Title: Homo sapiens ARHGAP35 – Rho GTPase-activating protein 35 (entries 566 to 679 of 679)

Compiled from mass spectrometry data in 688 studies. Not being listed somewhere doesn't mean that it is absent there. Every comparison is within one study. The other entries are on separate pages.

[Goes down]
• palbociclib (7 days) vs DMSO [serum-free culture medium of human MDA-MB-231 breast cancer cells]: 1.6x (n=3)
• M1 polarization (LPS + IFN-gamma) vs M2 polarization (IL-4 + IL-13) [in vitro polarized macrophages derived from blood monocytes of healthy donors]: 2.6x (n=3)
• 500 nM brequinar (7 days) vs DMSO [human PaTu-8902 pancreatic cancer cells]: 1.6x (n=3)
• 5 uM brequinar (7 days) vs DMSO [human PaTu-8902 pancreatic cancer cells]: 1.6x (n=3)
• doxycycline-induced EWSR1-FLI1 knockdown vs untreated [human RD-ES Ewing sarcoma cells with doxycycline-inducible EWSR1-FLI1 shRNA]: 1.9x (n=3)
• SW620 vs SW480 cells [human SW620 colorectal adenocarcinoma cells vs human SW480 colorectal adenocarcinoma cells]: 1.6x (n=3)
• Semliki Forest virus infection vs mock [human THP-1 cells]: 1.8x (n=4)

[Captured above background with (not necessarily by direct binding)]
• PLK1-3HA pull-down vs control pull-down [anti-HA pull-downs from human cultured cells arrested in mitosis with nocodazole and treated with BI-2536]: 5.4x (n=6)
• TurboID-PARP7 pull-down vs parental cells without TurboID [streptavidin pull-downs of biotinylated proteins from human HAP1 cells]: quantified only in TurboID-PARP7 (n=3)
• BirA*-FLAG-HDLBP induced (doxycycline) vs uninduced, both with biotin [streptavidin pull-downs of biotinylated proteins from human HEK293 Flp-In T-REx cells carrying BirA*-FLAG-HDLBP]: quantified only in HDLBP BioID (n=2)
• RNPS1 C-terminal deletion-TurboID vs NLS-TurboID control [streptavidin pull-downs of biotinylated proteins from human HEK293 Flp-In T-REx cells expressing FLAG-TurboID constructs]: quantified only in RNPS1 DelC (n=4)
• RIPK2-miniTurbo pull-down vs GFP-miniTurbo, both DMSO [streptavidin pull-downs of miniTurbo proximity labelling in human Flp-In T-REx 293 cells]: 2.4x (n=3)
• EGFP-MAST1 truncation mast116 pull-down vs EGFP alone [GFP-Trap pull-downs from human HEK293 cells overexpressing EGFP-tagged constructs]: quantified only in MAST1 trunc 116 (n=3)
• HA-miniTurboID-DPP9 pull-down vs DPP9 knockout cells without bait [streptavidin pull-downs of biotinylated proteins from human HEK293 DPP9 knockout Flp-In T-REx cells]: quantified only in mTB-DPP9 bait (n=3)
• HA-miniTurboID-DPP9 S730A pull-down vs cells without bait, both with thapsigargin [streptavidin pull-downs of biotinylated proteins from human HEK293 DPP9 knockout Flp-In T-REx cells]: 15x (n=2)
• PSMA4-BirA* pull-down vs BirA* alone [streptavidin pull-downs from human HEK293T (Flp-In T-REx 293) cells with tetracycline-induced expression of the biotin ligase BirA*, grown with biotin]: 2.5x (n=4)
• TurboID::SQSTM1 pull-down vs TurboID alone [streptavidin pull-downs of biotinylated proteins from human HEK-293T cells transduced with lentiviral constructs]: 2.7x (n=4)
• BioID1-LRRK2 pull-down vs BioID1 tag alone [BioID1 streptavidin pull-downs from human HEK293T cells]: 2.3x (n=8)
• Kv1.3-TurboID fusion pull-down vs non-TurboID control pull-down [streptavidin pull-downs of biotinylated proteins from human Jurkat T cells]: quantified only in Kv1.3-TurboID (n=3)
• TRIM24 pull-down vs IgG [RIME pull-downs from human MCF-7 cells]: quantified only in MCF-7 TRIM24 (n=4)
• BirA-KINDLIN3 vs wild type, both with biotin [streptavidin pull-downs from human NB4 promyelocytic leukemia cells differentiated with ATRA for 7 days]: quantified only in BirA-KINDLIN3 + biotin (n=3)
• endocytosed biotinylated capture vs control capture, hypoxia [streptavidin pull-downs from patient-derived glioblastoma culture U3017MG]: quantified only in Endocytosed hypoxia (n=3)

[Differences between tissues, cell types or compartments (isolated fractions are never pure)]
• nucleus vs cytosol, resting cells [Homo sapiens CD4+ T cells]: 3.9x lower (n=3)
• membrane/organelle fraction vs cytosol, resting cells [Homo sapiens CD4+ T cells]: 2.9x lower (n=3)
• hepatic stellate cells vs hepatocytes [Homo sapiens]: 2.2x lower (n=3)
• HT-29 cells vs iPSCs [Homo sapiens]: 1.5x higher (n=3)
• neurites vs somata, wild-type ZNF804A [Homo sapiens iPSC-derived cortical neurons]: 1.9x higher (n=5)
• KURAMOCHI vs OVSAHO cells [Homo sapiens]: 2.6x higher (n=6)
• KURAMOCHI vs NIHOVCAR3 cells [Homo sapiens]: 2.2x higher (n=6)
• KURAMOCHI vs CAOV3 cells [Homo sapiens]: 2.7x higher (n=6)
• liver sinusoidal endothelial cells vs hepatocytes [Homo sapiens]: 3.9x lower (n=3)
• MoVes vs small EVs [extracellular vesicles from human MDA-MB-231 breast cancer cells]: 1.6x lower (n=3)
• RKO cells vs iPSCs [Homo sapiens]: 1.5x lower (n=3)

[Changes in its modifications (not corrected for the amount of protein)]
• S1006 phosphorylation (Q9NRY4): cisplatin for 24 h vs untreated, V5-CT45 cells [human OVCAR5 ovarian cancer cells]: 1.8x higher (n=4)
• S1070 phosphorylation (Q9NRY4): 10% serum (10 min) vs untreated [human BT-474 cells]: 4.4x higher (n=4)
• S1070 phosphorylation (Q9NRY4): 10% serum (10 min) vs untreated [human DLD-1 cells]: 45x higher (n=4)
• S1070 phosphorylation (Q9NRY4): MRTX1257 (24 h) vs DMSO [human NCI-H358 lung cancer cells]: 2x lower (n=4)
• S1070 phosphorylation (Q9NRY4): 10% serum (10 min) vs untreated [human HepG2 cells]: 50x higher (n=4)
• S1070 phosphorylation (Q9NRY4): EGF 5 nM (10 min) vs unstimulated in LTED cells [human MCF7 breast cancer cells]: 6.6x higher (n=3)
• S1134 phosphorylation (Q9NRY4): cisplatin for 24 h vs untreated, V5 control cells [human OVCAR5 ovarian cancer cells]: 2.7x higher (n=4)
• S1134 phosphorylation (Q9NRY4): 10 µM L41 (72 h) vs untreated [human U251 glioblastoma cells]: 1.9x higher (n=4)
• S1150 phosphorylation (Q9NRY4): 10% serum (10 min) vs untreated [human BT-474 cells]: 1.6x higher (n=4)
• S1150 phosphorylation (Q9NRY4): 10% serum (10 min) vs untreated [human DLD-1 cells]: 4.7x higher (n=4)
• S1150 phosphorylation (Q9NRY4): 10% serum (10 min) vs untreated [human HaCaT cells]: 2.1x higher (n=4)
• S1150 phosphorylation (Q9NRY4): glucagon vs vehicle [human hepatocellular carcinoma cells, phosphopeptide-enriched]: 5.6x higher (n=4)
• S1150 phosphorylation (Q9NRY4): long-term estrogen-deprived (LTED) cells in their own estrogen-free medium vs parental cells in normal medium [human MCF7 breast cancer cells]: 5.1x higher (n=3)
• S1150 phosphorylation (Q9NRY4): 2 µM rosiglitazone vs solvent control [differentiated human SGBS adipocytes at day 12]: 8.2x higher (n=4)
• S1150 phosphorylation (Q9NRY4): differentiated adipocytes (solvent) vs preadipocytes [differentiated human SGBS adipocytes at day 12 vs human SGBS preadipocytes]: 16x lower (n=4)
• S1150 phosphorylation (Q9NRY4): LB-100 (4 µM, 12 h) vs untreated [human SW-480 colorectal adenocarcinoma cells]: 4.2x higher (n=4)
• S1153 phosphorylation (Q9NRY4): 30 min anti-IgM stimulation vs unstimulated, both with DMSO solvent [human BL-2 Burkitt lymphoma cells]: 1.8x higher (n=2)
• S1176 phosphorylation (Q9NRY4): okadaic acid vs untreated [human retinal pigment epithelial cells]: 1.6x higher (n=3)
• S1179 phosphorylation (Q9NRY4): CRP-XL (10 µg/ml, 5 min) vs resting [washed blood platelets from healthy adult volunteers]: 1.7x lower (n=5)
• S1179 phosphorylation (Q9NRY4): MRTX1257 (72 h) vs DMSO [human NCI-H358 lung cancer cells]: 1.3x higher (n=4)
• S1179 phosphorylation (Q9NRY4): cisplatin for 24 h vs untreated, V5-CT45 cells [human OVCAR5 ovarian cancer cells]: 2x lower (n=4)
• S1179 phosphorylation (Q9NRY4): vvDD-IL2 vaccinia virus infection vs mock [human PANC-1 pancreatic carcinoma cells]: 1.7x lower (n=4)
• S1179 phosphorylation (Q9NRY4): okadaic acid vs untreated [human retinal pigment epithelial cells]: 1.4x lower (n=3)
• S1179 phosphorylation (Q9NRY4): 2 µM rosiglitazone vs solvent control [differentiated human SGBS adipocytes at day 12]: 4.1x higher (n=4)
• S1179 phosphorylation (Q9NRY4): MRTX1257 (72 h) vs DMSO [human SW837 colorectal cancer cells]: 1.4x lower (n=4)
• S1236 phosphorylation (Q9NRY4): vvDD-IL2 vaccinia virus infection vs mock [human PANC-1 pancreatic carcinoma cells]: 1.5x lower (n=4)
• S589 phosphorylation (Q9NRY4): 24 h after ionizing irradiation vs not irradiated, scrambled shRNA [human ACHN kidney cancer cells with scrambled shRNA]: 2.6x lower (n=4)
• S589 phosphorylation (Q9NRY4): 30 min anti-IgM stimulation vs unstimulated, both with DMSO solvent [human BL-2 Burkitt lymphoma cells]: 4x higher (n=2)
• S589 phosphorylation (Q9NRY4): 10% serum (10 min) vs untreated [human BT-474 cells]: 5.2x higher (n=4)
• S589 phosphorylation (Q9NRY4): 10% serum (10 min) vs untreated [human cardiac myocytes (HCM) in culture]: 4x higher (n=4)
• S589 phosphorylation (Q9NRY4): 10% serum (10 min) vs untreated [human DLD-1 cells]: 9.6x higher (n=4)
• S589 phosphorylation (Q9NRY4): 10% serum (10 min) vs untreated [human HaCaT cells]: 12x higher (n=4)
• S589 phosphorylation (Q9NRY4): 10% serum (10 min) vs untreated [human HepG2 cells]: 2.7x higher (n=4)
• S589 phosphorylation (Q9NRY4): monkeypox virus infection (12 h) vs mock [human foreskin fibroblast HFF-1 cells]: 4.8x higher (n=5)
• S589 phosphorylation (Q9NRY4): erdafitinib-resistant vs parental [human JMSU1 bladder cancer cells]: 14x higher (n=3)
• S589 phosphorylation (Q9NRY4): 10% serum (10 min) vs untreated [human MIA PaCa-2 cells]: 2.9x higher (n=4)
• S589 phosphorylation (Q9NRY4): 10% serum (10 min) vs untreated [human ML-1 cells]: 3.4x higher (n=4)
• S589 phosphorylation (Q9NRY4): USP7 inhibitor (2 h) vs untreated [human retinal pigment epithelial cells]: 1.3x higher (n=3)
• S589 phosphorylation (Q9NRY4): USP7 inhibitor (4 h) vs untreated [human retinal pigment epithelial cells]: 1.5x higher (n=2)
• S589 phosphorylation (Q9NRY4): okadaic acid vs untreated [human retinal pigment epithelial cells]: 3.4x higher (n=3)
• S589 phosphorylation (Q9NRY4): DYRK1B-SFB overexpression (doxycycline, 36 h) vs DYRK1B control line [human RPE1 epithelial cells]: 1.8x higher (n=2)
• S589 phosphorylation (Q9NRY4): kinase-dead DYRK1A(K188R)-SFB vs wild-type DYRK1A-SFB overexpression [human RPE-1 retinal pigment epithelial cells]: 2.5x higher (n=4)
• S589 phosphorylation (Q9NRY4): SCF (8 min) vs untreated [human skin-derived mast cells cultured from skin]: quantified only in SCF 8 min (n=3)
• S589 phosphorylation (Q9NRY4): SCF (30 min) vs untreated [human skin-derived mast cells cultured from skin]: quantified only in SCF 30 min (n=3)
• S589 phosphorylation (Q9NRY4): SCF (8 min) vs untreated [human skin-derived mast cells cultured from foreskin tissue]: quantified only in SCF 8 min (n=3)
• S589 phosphorylation (Q9NRY4): SCF (30 min) vs untreated [human skin-derived mast cells cultured from foreskin tissue]: quantified only in SCF 30 min (n=3)
• S589 phosphorylation (Q9NRY4): LB-100 (4 µM, 12 h) vs untreated [human SW-480 colorectal adenocarcinoma cells]: 2.6x higher (n=4)
• S589 phosphorylation (Q9NRY4): ETC-159 (56 h) vs vehicle [orthotopic xenograft tumours of human HPAF-II pancreatic cancer cells in NSG mice]: 1.8x higher (n=5)
• S591 phosphorylation (Q9NRY4): 30 min anti-IgM stimulation vs unstimulated, both with DMSO solvent [human BL-2 Burkitt lymphoma cells]: 4.3x higher (n=2)
• S769 phosphorylation (Q9NRY4): DYRK1B-SFB overexpression (doxycycline, 36 h) vs DYRK1B control line [human RPE1 epithelial cells]: 1.5x higher (n=2)
• S770 phosphorylation (Q9NRY4): overnight delay vs direct processing, both snap-frozen [mononuclear cells from acute myeloid leukemia patient blood, snap-frozen]: 4x higher (n=2)
• S773 phosphorylation (Q9NRY4): 10% serum (10 min) vs untreated [human HaCaT cells]: 59x higher (n=4)
• S970 phosphorylation (Q9NRY4): 2 µM rosiglitazone vs solvent control [differentiated human SGBS adipocytes at day 12]: 2.9x higher (n=4)
• S970 phosphorylation (Q9NRY4): 10 µM L41 (72 h) vs untreated [human U251 glioblastoma cells]: 1.6x higher (n=4)
• S975 phosphorylation (Q9NRY4): RICTOR shRNA vs scrambled shRNA, both after ionizing irradiation [human ACHN kidney cancer cells with RICTOR shRNA vs human ACHN kidney cancer cells with scrambled shRNA]: 4.7x lower (n=4)
• S975 phosphorylation (Q9NRY4): MRTX1257 (24 h) vs DMSO [human MIA PaCa-2 pancreatic cancer cells]: 1.7x higher (n=4)
• S975 phosphorylation (Q9NRY4): vvDD-IL2 vaccinia virus infection vs mock [human PANC-1 pancreatic carcinoma cells]: 1.4x lower (n=4)
• S975 phosphorylation (Q9NRY4): differentiated adipocytes (solvent) vs preadipocytes [differentiated human SGBS adipocytes at day 12 vs human SGBS preadipocytes]: 2.8x higher (n=4)
• S980 phosphorylation (Q9NRY4): MRTX1257 (72 h) vs DMSO [human NCI-H358 lung cancer cells]: 1.3x higher (n=4)
• S985 phosphorylation (Q9NRY4): cisplatin for 24 h vs untreated, V5-CT45 cells [human OVCAR5 ovarian cancer cells]: 1.6x higher (n=4)
• S985 phosphorylation (Q9NRY4): USP7 inhibitor (2 h) vs untreated [human retinal pigment epithelial cells]: 1.4x lower (n=3)
• S985 phosphorylation (Q9NRY4): okadaic acid vs untreated [human retinal pigment epithelial cells]: 1.4x lower (n=3)
• S985 phosphorylation (Q9NRY4): differentiated adipocytes (solvent) vs preadipocytes [differentiated human SGBS adipocytes at day 12 vs human SGBS preadipocytes]: quantified only in solvent (n=4)
• S985 phosphorylation (Q9NRY4): 10 µM ALGERNON (72 h) vs untreated [human U251 glioblastoma cells]: 2.1x lower (n=4)
• Y1087 phosphotyrosine (Q9NRY4): CRP-XL (10 µg/ml, 5 min) vs resting [washed blood platelets from healthy adult volunteers]: 2.2x lower (n=5)
• Y1087 tyrosine phosphorylation (Q9NRY4): CSK inhibitor (120 min) vs DMSO [human DOHH2 B-cell lymphoma cells]: 1.5x lower (n=3)
• Y1087 tyrosine phosphorylation (Q9NRY4): 3-IB-PP1 (15 min) vs DMSO [human TMD8 B-cell lymphoma cells expressing analog-sensitive CSK-T266G]: 1.5x lower (n=2)
• Y1087 tyrosine phosphorylation (Q9NRY4): 3-IB-PP1 (120 min) vs DMSO [human TMD8 B-cell lymphoma cells expressing analog-sensitive CSK-T266G]: 2.2x lower (n=2)
• Y1087 tyrosine phosphorylation (Q9NRY4): CSK inhibitor (120 min) vs DMSO [human TMD8 B-cell lymphoma cells]: 2.5x lower (n=3)
• Y1087 phosphotyrosine (Q9NRY4): ETC-159 (56 h) vs vehicle [orthotopic xenograft tumours of human HPAF-II pancreatic cancer cells in NSG mice]: 2.6x higher (n=5)
• Y1105 phosphorylation (Q9NRY4): monkeypox virus infection (24 h) vs mock [human foreskin fibroblast HFF-1 cells]: quantified only in MPXV 24 h (n=5)
• Y1105 phosphorylation (Q9NRY4): erdafitinib-resistant vs parental [human JMSU1 bladder cancer cells]: 3.3x higher (n=3)
• Y1105 phosphorylation (Q9NRY4): imatinib vs untreated in K562 [human K562 chronic myeloid leukemia cells and their imatinib-resistant derivative ImR]: 4.4x lower (n=4)
• Y1105 phosphorylation (Q9NRY4): MRTX1257 (24 h) vs DMSO [human MIA PaCa-2 pancreatic cancer cells]: 1.8x higher (n=4)
• Y1105 phosphorylation (Q9NRY4): 2 µM rosiglitazone vs solvent control [differentiated human SGBS adipocytes at day 12]: 1.9x lower (n=4)
• Y1105 phosphotyrosine (Q9NRY4): BTK L528W vs wild-type BTK, both DMSO-treated [human TMD8 lymphoma cells expressing BTK]: 1.7x higher (n=2)
• Y1105 phosphotyrosine (Q9NRY4): pirtobrutinib vs DMSO in wild-type BTK cells [human TMD8 lymphoma cells expressing BTK]: 2.2x higher (n=2)
• Y1105 phosphotyrosine (Q9NRY4): pirtobrutinib vs DMSO in BTK L528W cells [human TMD8 lymphoma cells expressing BTK]: 1.4x higher (n=3)
• Y1105 tyrosine phosphorylation (Q9NRY4): 3-IB-PP1 (120 min) vs DMSO [human TMD8 B-cell lymphoma cells expressing analog-sensitive CSK-T266G]: 1.6x lower (n=2)
• Y1105 tyrosine phosphorylation (Q9NRY4): CSK inhibitor (120 min) vs DMSO [human TMD8 B-cell lymphoma cells]: 2.2x lower (n=3)
• Y1105 phosphotyrosine (Q9NRY4): ETC-159 (56 h) vs vehicle [orthotopic xenograft tumours of human HPAF-II pancreatic cancer cells in NSG mice]: 2.1x higher (n=5)